# Rho guanine nucleotide exchange factor 10 (ARHGEF10), Homo sapiens (entries 1 to 191 of 382)

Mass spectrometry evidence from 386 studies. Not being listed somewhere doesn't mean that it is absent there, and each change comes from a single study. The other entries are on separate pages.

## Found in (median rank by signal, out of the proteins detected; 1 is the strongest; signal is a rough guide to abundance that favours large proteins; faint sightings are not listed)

cultured breast cell line: no. 1100 of 6900 (1 study)
soleus muscle: no. 1100 of 5800 (1 study)
fibroblasts: no. 1300 of 7300 (3 studies, 840 to 3000)
fibroblasts (Homo sapiens with Murine respirovirus): no. 1300 of 7300 (1 study)
A-498 cells: no. 1300 of 7400 (1 study)
LM2 cells: no. 1300 of 7400 (1 study)
A549 cells (Homo sapiens with Simian adenovirus Y25 with Severe acute respiratory syndrome coronavirus 2): no. 1300 of 6400 (1 study)
MEL202 R625G-DEG cells: no. 1400 of 7900 (1 study)
lung microvascular endothelial cells: no. 1100 of 4600 (1 study)
dermal microvascular endothelial cells: no. 1300 of 6500 (1 study)
low-grade serous ovarian cancer cells: no. 1100 of 3400 (1 study)
Panc 10.05 cells: no. 1400 of 5500 (1 study)
urothelial cells: no. 1700 of 7500 (1 study)
SW1990 cells: no. 1700 of 7000 (1 study)
MDA-MB-231-LM2 cells: no. 1500 of 5600 (1 study)
urothelial cells (Homo sapiens with BK polyomavirus): no. 1800 of 7500 (1 study)
KBM-7 cells: no. 1800 of 7500 (1 study)
kidney tubular epithelial cells: no. 2100 of 9200 (1 study)
HFFF-TERT fibroblasts (Homo sapiens with human cytomegalovirus): no. 1700 of 5800 (1 study)
GSC456 glioblastoma stem cells: no. 1800 of 7000 (1 study)
Hs 578T cells: no. 1700 of 5500 (1 study)
SKOV3-IP1 cells: no. 1800 of 6300 (1 study)
HFFF-TERT fibroblasts: no. 2000 of 6900 (2 studies, 1300 to 2600)
bladder cancer cell lines: no. 1700 of 4900 (1 study)
A549 cells (Homo sapiens with Influenza B virus): no. 1800 of 5300 (1 study)
renal proximal tubular epithelial cells (Homo sapiens with BK polyomavirus): no. 2100 of 7500 (1 study)
GAMG cells: no. 2100 of 7000 (2 studies, 1900 to 2200)
endothelial cells: no. 1600 of 4300 (1 study)
HFFF-TERT fibroblasts (Homo sapiens with Vaccinia virus): no. 2100 of 6900 (2 studies, 1400 to 2800)
renal proximal tubular epithelial cells: no. 2200 of 7500 (1 study)
1BR3-hTERT cells: no. 2200 of 7400 (1 study)
synovial fibroblasts: no. 2000 of 6000 (1 study)
foreskin fibroblasts: no. 2200 of 7200 (1 study)
EA.hy926 cells: no. 2300 of 7900 (2 studies, 1700 to 2900)
BT-549 cells: no. 2000 of 5900 (4 studies, 1200 to 3000)
hTERT RPE-1 cells: no. 2300 of 7100 (3 studies, 1800 to 3500)
HEK293T cells (Homo sapiens with Severe acute respiratory syndrome coronavirus 2): no. 1900 of 5200 (1 study)
triple-negative breast cancer cells: no. 1300 of 2300 (1 study)
glioblastoma cells: no. 2500 of 8700 (2 studies, 1800 to 3300)
bone marrow mesenchymal stromal cells: no. 2100 of 5800 (1 study)
U251 cells: no. 2200 of 6600 (2 studies, 1900 to 2600)
SK-OV-3 cells: no. 1900 of 4800 (3 studies, 1300 to 2600)
A549 cells (Homo sapiens with Severe acute respiratory syndrome coronavirus 2): no. 1900 of 4500 (3 studies, 1600 to 2500)
A549-hACE2 cells (Homo sapiens with Severe acute respiratory syndrome coronavirus 2): no. 2300 of 6700 (1 study)
osteoblasts: no. 2300 of 7100 (1 study)
bone marrow stromal stem cells: no. 1700 of 3700 (1 study)
mesangial cells: no. 2300 of 6800 (1 study)
mesenchymal stem cells: no. 2400 of 6900 (2 studies, 2100 to 2600)
giant cell tumor of bone cells: no. 2400 of 7000 (1 study)
fibroblasts (Homo sapiens with human cytomegalovirus): no. 2400 of 6600 (1 study)
synovial membrane: no. 2400 of 7000 (1 study)
A549-hACE2 cells: no. 2400 of 6700 (1 study)
iPSC-derived astrocytes (Homo sapiens with JC polyomavirus): no. 2600 of 7600 (1 study)
MRC-5 cells: no. 2000 of 4700 (2 studies, 1700 to 2400)
LPS141 cells: no. 2500 of 6600 (1 study)
OVCAR-8 cells: no. 2400 of 6300 (2 studies, 2200 to 2500)
D283 Med cells: no. 3000 of 9600 (1 study)
A549 cells (Homo sapiens with Human adenovirus C serotype 5): no. 2300 of 5600 (1 study)
endothelial colony forming cells: no. 2800 of 8300 (1 study)
bone marrow mesenchymal stem cells: no. 2600 of 7100 (1 study)
HFFF2 cells: no. 2500 of 6700 (1 study)
MRC-5 cells (Homo sapiens with Simian adenovirus Y25 with Severe acute respiratory syndrome coronavirus 2): no. 2400 of 5900 (1 study)
UM-UC-3 cells: no. 2200 of 5200 (1 study)
bronchial epithelial cells: no. 2300 of 5500 (1 study)
AsPC-1 cells: no. 2600 of 6700 (1 study)
ARPE-19 cells: no. 2600 of 6600 (2 studies, 2300 to 2900)
bronchial epithelial cells (Homo sapiens with Severe acute respiratory syndrome-related coronavirus): no. 2300 of 5400 (1 study)
LM3 cells: no. 2300 of 5300 (1 study)
cervical squamous cell carcinoma cells: no. 2600 of 6300 (1 study)
A549-ACE2 cells (Homo sapiens with Severe acute respiratory syndrome coronavirus 2): no. 2500 of 6000 (2 studies, 1900 to 3100)
HCCLM3 cells: no. 2500 of 5800 (1 study)
A549 cells: no. 2700 of 6900 (21 studies, middle half 2100 to 3400)
T24 cells: no. 2900 of 7700 (2 studies, 2000 to 3800)
bronchial epithelial cells (Homo sapiens with Severe acute respiratory syndrome coronavirus 2): no. 2400 of 5400 (1 study)
SK-N-BE(2) cells (Homo sapiens with Human alphaherpesvirus 3): no. 2500 of 5600 (1 study)
HUVEC-CS cells: no. 2500 of 5900 (1 study)
KGN cells: no. 2100 of 4100 (3 studies, 2000 to 2400)
aortic endothelial cells: no. 2600 of 6100 (2 studies, 1900 to 3300)
MCF10A cells: no. 2900 of 7400 (3 studies, 1900 to 4800)
SCaBER cells: no. 2500 of 5400 (1 study)
blood outgrowth endothelial cells: no. 3100 of 8300 (1 study)
dermal lymphatic endothelial cells: no. 2300 of 4600 (1 study)
MD55A3 cells: no. 3000 of 7700 (1 study)
A549-ACE2 cells: no. 2600 of 6000 (2 studies, 2100 to 3100)
embryonic stem cells: no. 3100 of 8100 (4 studies, 1700 to 4600)
SUM159PT cells: no. 2600 of 5600 (5 studies, 2000 to 3600)
coronary artery smooth muscle cells: no. 2200 of 4000 (1 study)
GP2d cells: no. 2800 of 6700 (1 study)
induced pluripotent stem cells: no. 3100 of 7800 (12 studies, middle half 2200 to 3500)
osteosarcoma cells: no. 2900 of 7100 (1 study)
A549 cells (Homo sapiens with Influenza A virus): no. 2900 of 7100 (4 studies, 2100 to 4100)
brain endothelial cells: no. 3200 of 8500 (1 study)
HUVEC: no. 3000 of 7500 (4 studies, 1700 to 3900)
SK-N-BE(2) cells: no. 2600 of 5600 (1 study)
cardiac endothelial cells: no. 3300 of 8400 (1 study)
TIG-3 cells: no. 3000 of 6700 (1 study)
MDA-MB-231 cells: no. 2700 of 5700 (13 studies, middle half 2400 to 3400)
skin fibroblasts: no. 2300 of 4100 (5 studies, 1600 to 2600)
cancer-associated fibroblasts: no. 3000 of 6700 (2 studies, 2700 to 3300)
dermal fibroblasts: no. 2800 of 5800 (7 studies, 520 to 4100)
HFFF2 cells (Homo sapiens with Human betaherpesvirus 5): no. 3000 of 6800 (1 study)
coronary artery endothelial cells: no. 2600 of 4800 (2 studies, 2400 to 2700)
BJ-5ta cells: no. 3000 of 6400 (1 study)
testis: no. 2900 of 5700 (1 study)
hepatic stellate cells: no. 3000 of 6400 (1 study)
lung endothelial cells: no. 3500 of 8500 (1 study)
HFFF-TERT fibroblasts (Homo sapiens with Human betaherpesvirus 5): no. 3200 of 7000 (2 studies, 2500 to 3900)
gingival fibroblasts (Homo sapiens with Human alphaherpesvirus 1): no. 2700 of 5200 (1 study)
DU145 cells: no. 3000 of 6200 (2 studies)
colon cancer cells: no. 3000 of 6100 (1 study)
NCI-H2030 cells: no. 3000 of 6200 (1 study)
kidney endothelial cells: no. 3500 of 8500 (1 study)
HaCaT cells: no. 3500 of 8400 (3 studies, 3400 to 5400)
subcutaneous adipose tissue: no. 2400 of 3900 (1 study)
liver sinusoidal endothelial cells: no. 3200 of 6800 (1 study)
HCT116 cells: no. 3200 of 6700 (18 studies, middle half 2600 to 3500)
blood platelets: no. 2500 of 4100 (1 study)
A1847 cells: no. 2600 of 4400 (1 study)
COR-L24 cells: no. 3600 of 8500 (1 study)
thoracic aorta: no. 3300 of 6800 (1 study)
Ishikawa cells: no. 3300 of 6800 (1 study)
iPSC-derived myoblasts: no. 3000 of 5700 (1 study)
lung adenocarcinoma cells: no. 3300 of 7100 (2 studies, 1100 to 5600)
BT40 cells: no. 2700 of 4600 (1 study)
143B cells: no. 2700 of 4500 (1 study)
limbal epithelial stem cells: no. 2600 of 4100 (1 study)
HFF-1 cells: no. 3400 of 7200 (2 studies, 2400 to 4400)
liver endothelial cells: no. 3700 of 8400 (1 study)
HFF-1 cells (Homo sapiens with Human betaherpesvirus 5): no. 2900 of 5100 (1 study)
embryoid bodies: no. 3400 of 7200 (1 study)
anterior lens capsule: no. 3000 of 5500 (1 study)
451Lu cells: no. 2600 of 4000 (1 study)
cholangiocytes: no. 3500 of 7500 (1 study)
T-REx-293 cells: no. 3900 of 8900 (1 study)
ChiPS4 cells: no. 2600 of 3900 (1 study)
U2OS cells: no. 3600 of 7600 (7 studies, 2800 to 5100)
keratinocytes: no. 2700 of 4200 (3 studies, 2100 to 3400)
K029A cells: no. 3400 of 6600 (1 study)
WM239A cells: no. 3500 of 7200 (1 study)
LNCaP cells: no. 3900 of 8800 (1 study)
meibomian gland carcinoma cells: no. 2500 of 3800 (1 study)
aortic smooth muscle cells: no. 3000 of 5300 (1 study)
A549-ACE2 cells (Homo sapiens with Severe acute respiratory syndrome-related coronavirus): no. 3200 of 5700 (1 study)
A375 cells: no. 3700 of 7600 (2 studies, 3400 to 4000)
white matter: no. 3500 of 6900 (1 study)
brain microvascular endothelial cells: no. 3000 of 5100 (4 studies, 2600 to 3200)
H1299 cells: no. 3700 of 7500 (2 studies, 3500 to 3800)
pancreatic stellate cells: no. 2800 of 4200 (1 study)
heart left ventricle: no. 3500 of 6800 (2 studies, 3300 to 3700)
Huh7 cells: no. 3600 of 7200 (3 studies, 2400 to 7300)
SNU-C5 cells (Homo sapiens with Escherichia coli): no. 4100 of 9100 (1 study)
MDA-MB-468 cells: no. 3500 of 6700 (3 studies, 3200 to 5900)
iPSC-derived cardiac cells: no. 3600 of 6800 (1 study)
iPSC-derived astrocytes: no. 3600 of 6900 (3 studies, 1500 to 4200)
umbilical vein endothelial cells: no. 3400 of 5900 (3 studies, 3200 to 3500)
dental pulp stem cells: no. 2900 of 4400 (1 study)
cancer cell lines: no. 3700 of 6900 (2 studies, 3400 to 4000)
HMC3 cells: no. 4000 of 8100 (2 studies, 2600 to 5400)
KYSE-270 cells: no. 4000 of 8300 (1 study)
SNU-C5 cells: no. 4000 of 8000 (1 study)
K562 cells: no. 3900 of 7700 (4 studies, 1200 to 5800)
H9 embryonic stem cells: no. 3000 of 4600 (1 study)
JHOC-5 cells: no. 3700 of 6900 (2 studies, 3400 to 4000)
SKM-1 cells: no. 3500 of 6000 (1 study)
trophectoderm-like cells: no. 4200 of 8600 (1 study)
myotubes: no. 3100 of 4800 (1 study)
glioma stem cells: no. 4200 of 8500 (2 studies, 2800 to 5600)
HT-29 cells: no. 3900 of 7500 (1 study)
AC16 cells: no. 3700 of 6500 (2 studies, 3600 to 3700)
N/TERT keratinocytes: no. 3100 of 4700 (1 study)
HaCaT cells (Homo sapiens with Human alphaherpesvirus 1): no. 3500 of 5800 (1 study)
iPSC-derived cardiomyocytes: no. 4300 of 8800 (2 studies, 3500 to 5100)
A2780 cells: no. 4000 of 7600 (2 studies, 2700 to 5300)
H4 cells: no. 3300 of 5100 (1 study)
LS180 cells: no. 4800 of 11000 (1 study)
MelJuSo cells: no. 3800 of 6700 (1 study)
SK-MEL-28 cells: no. 4800 of 11000 (1 study)
HPNE cells: no. 3300 of 4900 (1 study)
lentoid bodies: no. 4400 of 8700 (1 study)
RKO cells: no. 4000 of 7100 (4 studies, 3100 to 5000)
stem cell-derived cerebral organoids: no. 3500 of 5600 (1 study)
pancreas: no. 3800 of 6400 (1 study)
NT2-D1 cells: no. 3400 of 5000 (1 study)
NB1 cells: no. 4300 of 8300 (2 studies, 3700 to 4900)
head and neck squamous cell carcinoma tumor: no. 4600 of 9200 (1 study)
PC-3 cells: no. 4400 of 8300 (2 studies, 4200 to 4500)
placenta barrier model: no. 4000 of 7000 (1 study)
KM12SM cells: no. 3900 of 6700 (1 study)
HT-1080 cells: no. 4500 of 8500 (2 studies, 4300 to 4600)
tumor pericytes: no. 3600 of 5600 (1 study)
lung: no. 4800 of 9800 (2 studies)